## Arabidopsis thaliana UGT73B4 – UDP-glycosyltransferase 73B4

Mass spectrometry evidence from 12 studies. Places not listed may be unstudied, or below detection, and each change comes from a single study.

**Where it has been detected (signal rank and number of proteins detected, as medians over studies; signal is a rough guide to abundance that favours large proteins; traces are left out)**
cell suspension culture: #1700 of 4800 (1 study)
root: #2100 of 6200 (4 studies, 1500 to 2700)
whole plant: #2600 of 4600 (1 study)
seedling: #3200 of 5700 (4 studies, 1300 to 4700)

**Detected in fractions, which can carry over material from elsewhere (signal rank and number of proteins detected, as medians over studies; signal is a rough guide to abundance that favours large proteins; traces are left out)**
cell suspension culture, soluble fraction: #860 of 6000 (1 study)

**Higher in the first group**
roots of 14-day-old Arabidopsis thaliana seedlings grown on MS Gelzan plates; proUBQ10::sfGFP-MfnG (OMY-producing) vs wild type: 1.9x (n=3)
Arabidopsis thaliana Col-0 plants; nitrogen starvation vs control with nitrogen: quantified only in nitrogen starvation (n=4)

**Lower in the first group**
roots of 11-day-old Arabidopsis thaliana seedlings; 10 mM KNO3 vs 1 mM KNO3, in nlp7 mutant: 2.2x (n=4)
whole seedlings of Arabidopsis thaliana Col-0 grown 3 days in the dark; 48 h white light vs 0 h (etiolated): 1.8x (n=3)
whole seedlings of Arabidopsis thaliana Col-0 grown 3 days in the dark; 72 h white light vs 0 h (etiolated): 1.6x (n=3)
whole seedlings of Arabidopsis thaliana Col-0 grown 3 days in the dark; 96 h white light vs 0 h (etiolated): 2x (n=3)